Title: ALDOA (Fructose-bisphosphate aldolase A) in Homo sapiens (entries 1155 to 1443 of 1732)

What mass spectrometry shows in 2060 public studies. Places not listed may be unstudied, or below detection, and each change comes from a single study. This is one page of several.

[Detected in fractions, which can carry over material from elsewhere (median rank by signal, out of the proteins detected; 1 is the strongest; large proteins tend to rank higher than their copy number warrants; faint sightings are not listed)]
• mesenchymal stem cells, culture medium; rank 40 of 950 (1 study)
• SH-SY5Y cells, plasma membrane; rank 90 of 4600 (1 study)
• HepaRG cells, culture medium; rank 34 of 640 (1 study)
• kidney organoids, cellular fraction; rank 86 of 4100 (1 study)
• A549 cells, cytosol (Homo sapiens with Influenza A virus); rank 21 of 240 (1 study)
• regulatory T cells, extracellular vesicles; rank 40 of 840 (1 study)
• MDA-MB-231 cells, mitochondria; rank 63 of 2100 (1 study)
• Jurkat cells, extracellular vesicles; rank 76 of 3100 (2 studies, 35 to 120)
• keratinocytes, culture medium; rank 52 of 1400 (2 studies, 39 to 65)
• SW1573 cells, culture medium; rank 44 of 970 (1 study)
• retina, extracellular vesicles; rank 51 of 1300 (1 study)
• U2OS cells, mitochondria-enriched membranes; rank 89 of 3900 (1 study)
• H522 cells, culture medium; rank 51 of 1300 (1 study)
• MCF10A cells, extracellular vesicles; rank 42 of 820 (4 studies, 28 to 70)
• A549 cells, cytosol; rank 21 of 210 (1 study)
• NCI-H2081 cells, culture medium; rank 55 of 1400 (1 study)
• brain white matter, myelin; rank 99 of 4600 (1 study)
• KU812 cells, RNA-binding proteome; rank 55 of 1400 (1 study)
• gastric mucus, mucus; rank 46 of 970 (1 study)
• H2228 cells, culture medium; rank 54 of 1300 (1 study)
• endometrial stromal cells, culture medium; rank 28 of 340 (2 studies, 13 to 42)
• blood, depleted of abundant proteins; rank 40 of 710 (1 study)
• K562 cells, SMA-resistant membranes; rank 40 of 710 (1 study)
• cancer-associated fibroblasts, culture medium; rank 72 of 2300 (2 studies, 55 to 88)
• Jurkat cells, SMA-resistant membranes; rank 59 of 1500 (1 study)
• virions (Human betaherpesvirus 5 with Homo sapiens); rank 74 of 2300 (2 studies, 50 to 98)
• Capan-2 cells, culture medium; rank 37 of 560 (1 study)
• lung microvascular endothelial cells, culture medium; rank 27 of 300 (1 study)
• lung, soluble fraction; rank 75 of 2300 (1 study)
• NCI-H358 tumoroids, extracellular matrix extract; rank 79 of 2500 (1 study)
• Huh7 cells, cytoplasm; rank 120 of 5700 (1 study)
• HEK293 cells, cytosol; rank 75 of 2200 (2 studies, 28 to 120)
• BT-549 cells, extracellular vesicles; rank 17 of 110 (1 study)
• LN-18 cells, culture medium; rank 37 of 510 (1 study)
• cerebral cortex, synaptosomes; rank 48 of 840 (1 study)
• ARPE-19 cells, extracellular vesicles; rank 70 of 1700 (1 study)
• platelets, extracellular vesicles; rank 40 of 570 (2 studies, 36 to 45)
• bone marrow mesenchymal stromal cells, culture medium; rank 58 of 1100 (2 studies, 38 to 77)
• spinal microtissues, culture medium; rank 50 of 830 (1 study)
• T98G cells, culture medium; rank 37 of 450 (1 study)
• DOK cells, migrasomes; rank 84 of 2300 (1 study)
• MDA-MB-231 cells, extracellular vesicles; rank 62 of 1200 (9 studies, middle half 54 to 120)
• C91/PL cells, virions (Homo sapiens with Human T-lymphotropic virus 1); rank 83 of 2100 (1 study)
• lung, insoluble fraction; rank 68 of 1400 (1 study)
• HCT116 cells, extracellular vesicles; rank 64 of 1200 (2 studies, 28 to 100)
• KE-37 cells, centrosomes; rank 100 of 3000 (1 study)
• HEK293 cells, nucleoplasm; rank 110 of 3700 (2 studies, 110 to 120)
• U2OS cells, mitochondria; rank 85 of 2100 (1 study)
• fibroblasts, cytosol (Homo sapiens with Murine respirovirus); rank 150 of 5900 (1 study)
• fibroblasts, cytosol; rank 150 of 6100 (1 study)
• HEK293T cells, extracellular vesicles; rank 93 of 2300 (4 studies, 61 to 130)
• MIA PaCa-2 cells, membranes; rank 92 of 2300 (1 study)
• glioblastoma cells, mitochondria-associated membranes; rank 170 of 7500 (1 study)
• HBEC34-KT cells, culture medium; rank 73 of 1400 (1 study)
• cancer-associated myofibroblasts, culture medium; rank 63 of 1000 (1 study)
• spinal cord, insoluble fraction; rank 52 of 690 (1 study)
• YTS-1 cells, extracellular vesicles; rank 41 of 410 (1 study)
• 786-O cells, extracellular vesicles; rank 53 of 690 (1 study)
• neuroblastoma tumoroids, culture medium; rank 72 of 1200 (1 study)
• fibroblasts, mitochondria; rank 100 of 2300 (1 study)
• glioma cells, extracellular vesicles; rank 65 of 980 (1 study)
• 16HBE14o- cells, microvesicles; rank 130 of 3800 (1 study)
• colorectal cancer organoids, culture medium; rank 130 of 3700 (1 study)
• blood vessel organoids, secretome; rank 48 of 510 (1 study)
• salivary pellicle, pellicle; rank 45 of 450 (1 study)
• induced pluripotent stem cells, mitochondria-enriched membranes; rank 120 of 3300 (1 study)
• stomach, ultrafiltrate below 10 kDa; rank 88 of 1700 (1 study)
• lens, urea-insoluble fraction; rank 44 of 400 (1 study)
• hemodialysis filter membrane eluate, eluate; rank 72 of 1000 (1 study)
• skin, cellular extract; rank 86 of 1500 (1 study)
• frontal cortex, sarkosyl-insoluble fraction; rank 84 of 1400 (2 studies, 51 to 120)
• dermal fibroblasts, culture medium; rank 88 of 1500 (2 studies, 76 to 99)
• HCT116 cells, membranes; rank 130 of 3100 (2 studies, 47 to 210)
• ASC52telo cells, extracellular vesicles; rank 140 of 3700 (1 study)
• prefrontal cortex, small extracellular vesicles; rank 52 of 510 (1 study)
• caudate nucleus, extracellular vesicles; rank 67 of 840 (1 study)
• appendix, lysosome-enriched fraction; rank 110 of 2100 (1 study)
• adipocytes, mitochondria; rank 100 of 2000 (1 study)
• fibroblasts, culture medium; rank 53 of 510 (2 studies, 23 to 83)
• placenta, culture medium; rank 45 of 360 (1 study)
• IMR-90 cells, culture medium; rank 39 of 270 (1 study)
• DiFi cells, extracellular nanoparticles; rank 86 of 1300 (1 study)
• keratinocytes, integrin adhesion complexes; rank 91 of 1500 (1 study)
• brain microvascular endothelial cells, extracellular vesicles; rank 94 of 1500 (3 studies, 38 to 110)
• MCF7 cells, membrane and organelle fraction; rank 100 of 1800 (1 study)
• omentum, extracellular matrix; rank 65 of 730 (1 study)
• prefrontal cortex, extracellular vesicles; rank 69 of 820 (1 study)
• HEK293T cells, FUS droplets; rank 120 of 2400 (1 study)
• NALM-6 cells, SMA-resistant membranes; rank 59 of 580 (1 study)
• adipose-derived mesenchymal stromal cells, culture medium; rank 72 of 870 (4 studies, 35 to 120)
• bone marrow mesenchymal stem cells, culture medium; rank 68 of 760 (2 studies, 55 to 81)
• neutrophils, neutrophil extracellular traps; rank 50 of 400 (2 studies, 31 to 68)
• NB-19 cells, culture medium; rank 69 of 750 (1 study)
• umbilical cord mesenchymal stem cells, extracellular vesicles; rank 28 of 120 (1 study)
• saliva, extracellular vesicles; rank 65 of 660 (3 studies, 44 to 98)
• podocytes, integrin adhesion complexes; rank 42 of 280 (1 study)
• aorta, heparin cation exchange peak; rank 110 of 1900 (1 study)
• salivary pellicle, 3-min pellicle; rank 48 of 350 (1 study)
• RPE-1 cells, culture medium; rank 52 of 410 (1 study)
• bronchial epithelial cells, apical secretome; rank 58 of 500 (1 study)
• natural killer cells, extracellular vesicles; rank 70 of 700 (1 study)
• pancreatic cancer cell lines, nucleus; rank 140 of 2800 (1 study)
• umbilical vein endothelial cells, mitochondria; rank 140 of 2900 (1 study)
• BxPC-3 cells, extracellular vesicles; rank 160 of 3600 (2 studies, 110 to 210)
• liver, mitochondria; rank 59 of 480 (1 study)
• fibroblasts, virions (human cytomegalovirus with Homo sapiens); rank 54 of 400 (1 study)
• granulosa cells, culture medium; rank 26 of 85 (1 study)
• breast milk, milk serum; rank 40 of 200 (1 study)
• placental mesenchymal stromal cells, extracellular vesicles; rank 84 of 880 (1 study)
• SH-SY5Y cells, extracellular neuromelanin-like granules; rank 120 of 1900 (1 study)
• endothelial cell-pericyte junctions, cell-cell junctions; rank 72 of 630 (1 study)
• leukocyte- and platelet-rich fibrin, culture medium; rank 86 of 900 (1 study)
• IMR-90 cells, lysosomes; rank 100 of 1300 (1 study)
• T47D cells, mitochondria; rank 130 of 2100 (1 study)
• cardiac fibroblasts, culture medium; rank 37 of 160 (1 study)
• kidney organoids, extracellular matrix; rank 170 of 3500 (1 study)
• mesenchymal progenitors, culture medium; rank 40 of 190 (1 study)
• cingulate gyrus, sarkosyl-insoluble fraction; rank 97 of 1100 (1 study)
• NB-EBC1 cells, plasma membrane; rank 210 of 5000 (1 study)
• HCA2 fibroblasts, cytosol; rank 52 of 300 (1 study)
• glomerulus, cellular fraction; rank 140 of 2300 (1 study)
• Kelly cells, culture medium; rank 79 of 690 (1 study)
• A3.01 cells, extracellular vesicles; rank 85 of 770 (1 study)
• retinal pigment epithelium, mitochondria-enriched fraction; rank 200 of 4100 (1 study)
• brain microvascular endothelial cells, extracellular vesicles (Homo sapiens with Escherichia coli); rank 110 of 1200 (1 study)
• hBMSC-TERT cells, culture medium; rank 42 of 180 (1 study)
• AGS cells, extracellular vesicles (Homo sapiens with Helicobacter pylori); rank 120 of 1600 (1 study)
• NCCIT cells, membranes; rank 180 of 3400 (1 study)
• aorta, whole extract; rank 110 of 1200 (1 study)
• primary NK cells, extracellular vesicles; rank 130 of 1700 (1 study)
• activated naive B cells, cytoplasm; rank 77 of 560 (1 study)
• placenta, extracellular matrix; rank 110 of 1100 (1 study)
• dermis, salt-extractable matrix; rank 83 of 640 (1 study)
• HL-60 cells, nucleus; rank 130 of 1600 (2 studies, 42 to 220)
• MRC-5 cells, extracellular vesicles; rank 96 of 860 (2 studies, 54 to 140)
• cerebral organoids, extracellular vesicles; rank 120 of 1300 (1 study)
• SH-SY5Y cells, mitochondria; rank 180 of 3000 (1 study)
• wound fluid, peptide fraction (<30 kDa filtrate); rank 99 of 840 (1 study)
• amniotic fluid, extracellular vesicles; rank 200 of 3400 (3 studies, 200 to 240)
• platelet releasate, secreted proteins; rank 45 of 170 (1 study)
• bronchoalveolar lavage fluid, depleted of abundant proteins; rank 120 of 1200 (2 studies, 71 to 170)
• AGS cells, extracellular vesicles; rank 130 of 1400 (1 study)
• aorta, anion exchange late peak; rank 120 of 1200 (1 study)
• MCF-12F cells, mitochondria; rank 160 of 2100 (1 study)
• HCT116 cells, nucleus; rank 210 of 3500 (3 studies, 44 to 630)
• SK-BR-3 cells, membranes; rank 180 of 2500 (1 study)
• H1299 cells, nuclear inclusions; rank 210 of 3300 (1 study)
• HUVEC, extracellular vesicles (Homo sapiens with Zika virus); rank 95 of 660 (1 study)
• metastatic melanoma tissue, extracellular vesicles; rank 290 of 6000 (1 study)
• aortic valve, extracellular vesicles; rank 110 of 900 (1 study)
• urine, extracellular vesicles; rank 140 of 1300 (10 studies, middle half 110 to 240)
• K562 cells, lysosomal insoluble fraction; rank 230 of 3600 (1 study)
• HEK293T cells, polyG inclusions; rank 87 of 520 (1 study)
• monocyte-derived macrophages, cell surface; rank 120 of 890 (1 study)
• atherosclerotic plaque, culture medium; rank 85 of 470 (1 study)
• HEK293F cells, sucrose cushion pellet; rank 180 of 2000 (1 study)
• hippocampus, extracellular vesicles; rank 120 of 870 (1 study)
• skin, amyloid fibril extract; rank 170 of 1900 (1 study)
• MDA-MB-231 cells, perchloric acid-soluble fraction; rank 95 of 540 (1 study)
• SK-N-AS cells, plasma membrane; rank 270 of 4400 (1 study)
• MDA-MB-231 cells, membranes; rank 270 of 4300 (1 study)
• dermal fibroblasts, microfibrils; rank 68 of 270 (1 study)
• breast fibroblasts, extracellular vesicles; rank 140 of 1100 (1 study)
• skin fibroblasts, extracellular vesicles; rank 98 of 520 (1 study)
• cerebrospinal fluid, bead-enriched fraction; rank 130 of 880 (1 study)
• endometrial tumor, extracellular vesicles; rank 130 of 900 (1 study)
• adipose-derived mesenchymal stem cells, culture medium; rank 72 of 270 (1 study)
• aorta, anion exchange early peak; rank 150 of 1200 (1 study)
• MDA-MB-231 cells, exosomes; rank 100 of 530 (1 study)
• carotid atherosclerotic plaque, extracellular vesicles; rank 140 of 980 (2 studies, 120 to 160)
• H69AR cells, membranes; rank 130 of 830 (1 study)
• osteochondral explant culture medium, culture medium; rank 97 of 450 (1 study)
• SK-OV-3 cells, extracellular vesicles; rank 160 of 1200 (1 study)
• RPE-1 cells, cell-derived extracellular matrix; rank 170 of 1200 (1 study)
• cerebral cortex, microvessels; rank 370 of 6100 (1 study)
• articular cartilage explants, culture medium; rank 100 of 460 (1 study)
• HEK293 cells, nucleus; rank 170 of 1200 (1 study)
• K562 cells, mitochondria; rank 280 of 3100 (1 study)
• BxPC-3 cells, extracellular vesicles (Homo sapiens with Rattus norvegicus); rank 160 of 960 (1 study)
• HEK293T cells, mitochondria; rank 270 of 2800 (2 studies, 94 to 440)
• RL95-2 cells, extracellular vesicles; rank 190 of 1400 (1 study)
• virions (Zaire ebolavirus with Homo sapiens); rank 290 of 3300 (1 study)
• SK-MEL-147 cells, extracellular vesicles; rank 110 of 500 (1 study)
• blood plasma, extracellular vesicles; rank 150 of 830 (11 studies, middle half 100 to 200)
• MDA-MB-231 cells, nucleus; rank 340 of 4600 (1 study)
• MM.1S cells, cell surface; rank 280 of 2900 (1 study)
• bone marrow, extracellular vesicles; rank 160 of 950 (1 study)
• trophectoderm stem cells, cell surface; rank 170 of 1000 (1 study)
• frontal cortex, extracellular matrix; rank 160 of 900 (1 study)
• cardiac progenitor cells, extracellular vesicles; rank 160 of 960 (2 studies, 150 to 180)
• adipose-derived stem cells, culture medium; rank 140 of 700 (1 study)
• blood plasma, depleted of abundant proteins; rank 190 of 1200 (12 studies, middle half 150 to 250)
• MHCCLM3 cells, extracellular vesicles; rank 210 of 1500 (1 study)
• cerebrospinal fluid, depleted of abundant proteins; rank 210 of 1400 (2 studies, 170 to 240)
• HEK293 cells, extracellular vesicles; rank 150 of 770 (1 study)
• stomach, ultrafiltrate fraction (<10 kDa); rank 110 of 410 (1 study)
• ascites, extracellular vesicles; rank 220 of 1600 (2 studies, 160 to 280)
• NCI-H358 cells in decellularized lung scaffold, extracellular matrix extract (Homo sapiens with Rattus norvegicus); rank 300 of 3000 (1 study)
• kidney machine perfusate, depleted of abundant proteins; rank 140 of 600 (1 study)
• liver, RIPA-soluble fraction; rank 260 of 2200 (1 study)
• HEK293 cells, polysome fractions 9-10; rank 300 of 2900 (1 study)
• CD4+ T cells, cell surface; rank 120 of 420 (1 study)
• K562 cells, mitochondria insoluble fraction; rank 300 of 2700 (1 study)
• T cells, extracellular vesicles; rank 140 of 560 (1 study)
• cerebrospinal fluid, extracellular vesicles; rank 220 of 1300 (1 study)
• engineered vascular tissue, ECM-enriched extract (guanidine); rank 530 of 7800 (1 study)
• RPE1 cells, chromatin; rank 410 of 4600 (1 study)
• K562 cells, mitochondria soluble fraction; rank 290 of 2200 (1 study)
• vascular smooth muscle cells, extracellular matrix; rank 130 of 480 (1 study)
• brain microvessels, microvessels; rank 250 of 1600 (1 study)
• U2OS cells, nucleus; rank 350 of 3100 (1 study)
• breast, extracellular matrix; rank 150 of 540 (1 study)
• Jurkat cells, nucleus; rank 280 of 1900 (1 study)
• RPE1 cells, DNA-protein cross-links; rank 300 of 2200 (1 study)
• HEK293F cells, microsomes; rank 380 of 3500 (1 study)
• HCT116 cells, nucleoli; rank 200 of 970 (1 study)
• plasma cells, cell surface; rank 390 of 3500 (1 study)
• iPSC-derived cortical neurons, insoluble fraction; rank 380 of 3200 (1 study)
• SEM cells, cell surface; rank 330 of 2400 (1 study)
• aortic valve, core matrisome extract; rank 180 of 740 (1 study)
• RPMI 8226 cells, cell surface; rank 370 of 2900 (2 studies, 320 to 420)
• liver, RIPA-insoluble fraction; rank 280 of 1600 (1 study)
• Huh7 cells, polysomes; rank 220 of 990 (1 study)
• breast adipose tissue, extracellular vesicles; rank 340 of 2300 (1 study)
• subventricular zone, extracellular matrix; rank 190 of 700 (1 study)
• BV-173 cells, cell surface; rank 360 of 2500 (1 study)
• OE21 cells, culture medium; rank 250 of 1200 (1 study)
• cerebral cortex, insoluble fraction; rank 250 of 1200 (1 study)
• BEAS-2B cells, nucleus; rank 440 of 3600 (1 study)
• kidney tubulointerstitium, cellular fraction; rank 330 of 2000 (1 study)
• amniotic fluid, depleted of abundant proteins (Homo sapiens with Human cytomegalovirus); rank 230 of 960 (1 study)
• MRC-5 cells, membranes; rank 320 of 1800 (2 studies, 140 to 510)
• blood serum, depleted of abundant proteins; rank 250 of 1100 (5 studies, 110 to 310)
• trophectoderm stem cells, nanovesicles; rank 370 of 2100 (1 study)
• MIHA cells, extracellular vesicles; rank 350 of 1800 (1 study)
• Huh7 cells, polysomes (Homo sapiens with Poliovirus); rank 260 of 990 (1 study)
• liver, microsomes; rank 520 of 3800 (1 study)
• liver, low-speed pellet; rank 510 of 3600 (1 study)
• L363 cells, cell surface; rank 480 of 3000 (1 study)
• Caco-2 cells, membranes; rank 450 of 2600 (1 study)
• PC-3 cells, membranes; rank 600 of 4600 (1 study)
• PNT2 cells, membranes; rank 490 of 3000 (1 study)
• AMO-1 cells, cell surface; rank 460 of 2600 (3 studies, 270 to 600)
• MHCC97L cells, extracellular vesicles; rank 370 of 1500 (1 study)
• U2OS cells, microtubule-enriched residue; rank 520 of 2800 (1 study)
• HepG2 cells, mitochondria; rank 410 of 1700 (1 study)
• myeloma plasma cells, cell surface; rank 450 of 2000 (1 study)
• TOM-1 cells, cell surface; rank 480 of 2300 (1 study)
• SUP-B15 cells, cell surface; rank 500 of 2300 (1 study)
• BEL-1 cells, cell surface; rank 520 of 2300 (1 study)
• cerebral cortex, sarkosyl-insoluble fraction; rank 480 of 1800 (1 study)
• fetal cortex cerebroids, soluble ECM fraction; rank 630 of 2800 (1 study)
• myoblasts, membranes; rank 670 of 3000 (1 study)
• HEK293 cells, polysome fractions 11-20; rank 610 of 2300 (1 study)
• EBV B lymphoblastoid cells, cell surface; rank 720 of 2700 (1 study)
• REH cells, cell surface; rank 660 of 2300 (1 study)
• HCT116 cells, mitochondria; rank 720 of 2700 (1 study)
• KOPN-8 cells, cell surface; rank 640 of 2100 (1 study)
• HEK293F cells, nucleus; rank 1200 of 5100 (1 study)
• HEK293 cells, Sarkosyl-soluble fraction; rank 960 of 3300 (1 study)
• IMR-90 cells, insoluble fraction; rank 1600 of 7300 (1 study)

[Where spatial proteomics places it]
• cytoplasm; MRC-5 cells, fibroblasts, liver
• cytosol; U2OS cells, HFFF2 cells, HEK293 cells, SGBS adipocytes, SGBS preadipocytes, iNeurons, HaCaT cells

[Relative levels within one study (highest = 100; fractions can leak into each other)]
• kidney cancer cell lines 100, haematopoietic and lymphoid cancer cell lines 85, skin cancer cell lines 61, breast cancer cell lines 60, down to biliary tract cancer cell lines 30
• HBMEC/ciB cells plasma membrane 100, HBMEC/ciB cells crude membranes 76, hCMEC/D3 cells plasma membrane 59, hCMEC/D3 cells crude membranes 47
• MCF7 cells 100, LCC2 cells 82, SK-BR-3 cells 80, HCC70 cells 67, down to HCC1187 cells 37
• HCC1419 cells 100, MCF7 cells 77, T47D cells 57, HCC38 cells 53, down to MDA-MB-157 cells 47
• HCC1937 cells 100, MDA-MB-453 cells 96, SUM185PE cells 61, BT-549 cells 61, down to HCC2157 cells 41
• SCC61 cells 100, JSQ-3 cells 46, SQ20B cells 29
• hepatic stellate cells 100, Kupffer cells 78, liver sinusoidal endothelial cells 60, hepatocytes 6
• HT-29 cells 100, RKO cells 65, induced pluripotent stem cells 51
• BV-173 cells cell surface 100, SEM cells cell surface 82, TOM-1 cells cell surface 69, SUP-B15 cells cell surface 64, down to RS4;11 cells cell surface 25
• PL-21 cells 100, MOLM-13 cells 98, MV4-11 cells 89, PLB-985 cells 85, down to Kasumi-1 cells 47
• SK-MEL-1 cells 100, SK-MEL-3 cells 84, SH-4 cells 71, G-361 cells 70, down to RPMI-7951 cells 49
• PEER cells 100, MOLT-17 cells 88, MOLT-16 cells 78, CCRF-HSB-2 cells 48, down to COG-LL-402h cells 4
• MDA-MB-453 cells extracellular vesicles 100, MCF7 cells extracellular vesicles 43, ZR-75 cells extracellular vesicles 25, MDA-MB-231 cells extracellular vesicles 22
• TT cells 100, COR-L24 cells 58, KYSE-270 cells 38, SU.86.86 cells 33
• spinal cord 100, subplate 47, cerebellar white matter 42, dorsal subventricular zone 37, down to cerebral cortex 18
• fractions of trophectoderm stem cells: whole 100, extracellular vesicles 99, nanovesicles 6
• CAL-33 cells 100, Jurkat cells 49, SK-N-AS cells 47, HEK293T cells 44
• adipocytes 100, white adipose tissue 63, stromal vascular fraction 30
• SNU-387 cells 100, SNU-182 cells 74, HLF cells 60, PH5CH hepatocytes 56, down to HuH-6 cells 31
• NCI-H2030 cells 100, MCF7 cells 94, NCI-H1975 cells 83, SK-MEL-2 cells 82, down to Jurkat cells 34
• U266 cells extracellular vesicles 100, MM.1S cells extracellular vesicles 87, H929 cells extracellular vesicles 23
• MIA PaCa-2 cells 100, SW1990 cells 75, Panc 10.05 cells 73, PANC-1 cells 57, down to HPAC cells 38
• SNU-387 cells 100, SNU-182 cells 75, PH5CH-LTm cells 64, HLF cells 61, down to Huh-6 cells 32
• GIN28 cells 100, GIN31 cells 77, astrocytes 49, GIN8 cells 35
• GIN31 cells membranes 100, GIN28 cells membranes 85, GIN8 cells membranes 40, astrocytes membranes 31
• SK-OV-3 cells 100, CaOV3 cells 90, KURAMOCHI cells 84, JHOC-5 cells 73, down to ES-2 cells 44